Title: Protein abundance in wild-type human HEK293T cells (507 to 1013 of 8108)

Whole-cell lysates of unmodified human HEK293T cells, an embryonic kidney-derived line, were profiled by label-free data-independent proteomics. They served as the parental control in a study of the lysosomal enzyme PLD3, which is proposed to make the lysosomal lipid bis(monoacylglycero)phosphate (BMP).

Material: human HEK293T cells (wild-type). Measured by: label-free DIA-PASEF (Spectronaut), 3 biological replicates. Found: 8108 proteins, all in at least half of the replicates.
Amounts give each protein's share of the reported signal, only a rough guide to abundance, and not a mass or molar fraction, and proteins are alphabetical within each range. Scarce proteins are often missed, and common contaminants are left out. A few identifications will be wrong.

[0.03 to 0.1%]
* ACADM
* ACIN1
* ADISSP
* ADSS2
* ALDH2
* ALDH7A1
* ALDH9A1
* ANXA11
* APEH
* ARPC3
* ATP1B3
* ATP5F1D
* ATP5PO
* ATXN10
* cDNA FLJ55916, highly similar to General transcription factor II-I (B4DH52)
* BCLAF1
* BLMH
* BOP1
* BPNT1
* BTF3L4
* CALM1/CALM2/CALM3
* CAPRIN1
* CAPZB
* CARS1
* CBX3
* CDC42
* CDKN2A
* CKAP5
* CNPY2
* COA6
* COPB2
* COX17
* COX7A2
* CRYZ
* CSNK2A1
* CSTF3
* CTPS1
* CTTN
* DBI
* DBNL
* DCXR
* DDB1
* DDX18
* DDX46
* DDX6
* DEK
* DFFA
* DHFR
* DHX15
* DIABLO
* DIAPH1
* DIS3
* DKC1
* DLST
* DNAJB1
* DNAJC9
* DTYMK
* DYNLRB1
* S-phase kinase-associated protein 1 (E5RI56)
* EBNA1BP2
* ECI1
* ECPAS
* EIF1AX
* EIF2S1
* EIF2S3
* EIF3G
* EIF3H
* EIF3I
* EIF3M
* EIF4B
* EIF5
* ELAVL1
* ELOB
* EMG1
* EPB41L2
* ETFB
* EXOSC3
* EXOSC6
* EXOSC9
* FABP5
* FAH
* FEN1
* FH
* FHL1
* FUS
* G3BP1
* cDNA FLJ56092, highly similar to Pentatricopeptide repeat protein 1 (G3V325)
* G6PD
* GDI1
* GLOD4
* GLUD1
* GMFB
* GNL3
* GOT2
* GRHPR
* GSTK1
* GTF2I
* H1-10
* HCFC1
* HDAC2
* HDDC2
* HDGFL2
* HDHD5
* HEATR1
* HEL-S-95n
* HSPA13
* IARS2
* IMMT
* IPO4
* IQGAP1
* IRS4
* ITPA
* JPT2
* KPNA2
* KPNA3
* KPNA6
* LARP1
* LMNB2
* LONP1
* LRRC47
* LTA4H
* MAPK3
* MAT2B
* MCM4
* MOB1A
* MPI
* MRI1
* MRPS27
* MSH6
* MTHFD1L
* MTPN
* MYL12B/MYL12A
* MYL6
* NAT10
* NCAPD2
* NDUFA5
* NDUFA9
* NDUFS1
* NHLRC2
* NIT2
* NOC3L
* NOP56
* NSF
* NSFL1C
* NT5DC1
* NTPCR
* NUDT5
* NUP155
* NUP62
* OGA
* PAFAH1B1
* PCNP
* PDCD4
* PFKL
* PFKM
* PFN2
* PGM1
* PGM3
* PIN4
* POLD1
* POLR2C
* PPA2
* PPAT
* PPIB
* PPP2CB
* PPP5C
* PRKAR2A
* PRPF19
* PSMB5
* PSMC3
* PSMD13
* PSMD2
* PSMD4
* PSMD8
* PYCR2
* PYGL
* RAB10
* RANGAP1
* RARS1
* RCN1
* RCN2
* RNH1
* RNPEP
* RO60
* RPL17
* RPL19
* RPL23
* RPL23A
* RPL24
* RPL34
* RPL36
* RPL37A
* RPN1
* RPS10
* RPS15
* RPS21
* RPS25
* RPS26
* RRS1
* RTCB
* SARS1
* SDHA
* SEPTIN6
* SEPTIN9
* SERPINH1
* SF3A1
* SF3B5
* SF3B6
* SGTA
* SLC25A3
* SLC25A5
* SMC4
* SNRPB
* SNRPD1
* SNRPD3
* SNW1
* SPAG9
* SPTAN1
* SRRM1
* SRRT
* SRSF11
* STRBP
* SUB1
* SUCLA2
* SUCLG1
* SUCLG2
* SUGT1
* SUMF2
* TBCB
* TLN1
* TOMM34
* TPM3-ROS1
* TSFM
* TUBB6
* TWF1
* TXNRD1
* U2SURP
* UBA2
* UBE2K
* UBE2L3
* UBE2O
* UCHL1
* UCHL3
* UCHL5
* UFD1
* UPF1
* UQCRC2
* USO1
* VBP1
* VDAC2
* VPS26A
* VPS35
* WARS1
* XPNPEP1
* XPO1
* XPO5
* XPOT
* XRN2
* YTHDF2

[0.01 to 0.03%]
* AASDHPPT
* ABCF2
* ABRACL
* ACAD9
* ACAT2
* ACBD3
* ACTL6A
* ACTR2
* ACTR3
* ADAR
* AIMP1
* AIP
* AKR7A2
* ALDH1B1
* ALKBH5
* AP1B1
* AP1M1
* AP2B1
* AP3D1
* ARF4
* ARHGAP1
* ATG3
* ATP5MG
* ATP6V1B2
* ATP6V1C1
* ATP6V1H
* ATXN2L
* cDNA, FLJ92974, highly similar to Homo sapiens methylmalonic aciduria (cobalamin deficiency) type B(MMAB), mRNA (B2R6J3)
* 6-phosphogluconate dehydrogenase, decarboxylating (B4DL86)
* cDNA FLJ60124, highly similar to Mitochondrial dicarboxylate carrier (B4DLN1)
* BAX
* BLVRA
* BLVRB
* BROX
* CALU
* CAPZA2
* CBR3
* CCAR2
* CCDC124
* CCT6B
* CDC5L
* CDK1
* CFL2
* CIAPIN1
* CIRBP
* CNP
* COA4
* COPE
* COPG2
* COPS5
* COPS8
* COX6B1
* CPNE1
* CPOX
* DCPS
* DDX39A
* DDX50
* DHX30
* DKFZp666I134
* DNAAF5
* DNAJA1
* DNAJA2
* DNAJC7
* DNAJC8
* DNM1L
* DR1
* DRG2
* DSG2
* DYNC1LI1
* EDC4
* EDF1
* EIF2A
* EIF2S2
* EIF3E
* EIF3J
* EIF3K
* ELAC2
* ERP29
* ESYT1
* ETF1
* EXOSC4
* EXOSC5
* EXOSC7
* FIS1
* FKBP1A
* FKBP3
* FTSJ3
* G3BP2
* GALK1
* GFM1
* GFPT1
* GGCT
* GINS2
* GORASP2
* GPS1
* GPX1
* GSPT1
* GSR
* GSTM2
* H2AZ1/H2AZ2
* HADHB
* HARS1
* HASPIN
* HAT1
* HBS1L
* hCG_2043426
* HEATR3
* HEXB
* HINT2
* HK1
* HMGN5
* HSD17B4
* HSPE1
* HUWE1
* IDH1
* IDH3A
* JPT1
* KIF11
* KIF5B
* KTN1
* LIG1
* LUC7L
* LYAR
* MAD2L1
* MANF
* MAP1B
* MBD3
* MCTS1
* MESD
* MMS19
* MRPL37
* MRPS22
* MRPS9
* MSH2
* MSN
* NAE1
* NAMPT
* NARS1
* NCAPG
* NCAPH
* NDUFA8
* NDUFS2
* NDUFS3
* NHP2
* NUMA1
* NUP54
* NUTF2
* OGDH
* OK/KNS-cl.6
* OXSR1
* PAF1
* PCK2
* PDCD11
* PDHA1
* PFAS
* PFDN5
* PFDN6
* PFKP
* PICALM
* PLIN3
* PMPCB
* POLR2B
* PPIE
* PPP1R8
* PPP2R2A
* PRP4K
* PRPF4
* PRPS2
* PSMB1
* PSMC1
* PSMF1
* PYM1
* RAB5C
* RAB6A
* RAP1B
* RBM10
* RBM12
* RBM14
* RBM39
* RBM4
* RFC2
* RNPS1
* RPL7L1
* RPN2
* RPS27L
* RRM1
* RRP1
* RRP12
* RRP1B
* SAAL1
* SAE1
* SCAF8
* SCFD1
* SCP2
* SDHB
* SEC23A
* SF3B1
* SFXN1
* SLC25A13
* SMARCAL1
* SMC3
* SMN1
* SMS
* SNRNP40
* SNX1
* SNX2
* SNX5
* SNX6
* SPTBN1
* SRP68
* SRP72
* SRP9
* TBC1D4
* TBCE
* TCOF1
* THOC2
* TIGAR
* TIPRL
* TMSB10
* TNPO3
* TPD52
* TPD52L2
* TPM4
* TPT1
* TRA2A
* TRIP13
* TSN
* TSR1
* TWF2
* UBA3
* UBA6
* UBE2D3/UBE2D2
* UFM1
* UMPS
* UNC45A
* UROD
* USP39
* UTP3
* VDAC1
* VTA1
* WDR12
* WDR36
* WDR43
* WDR77
* ZNF326
* ZNF428
* ZW10
* ZYX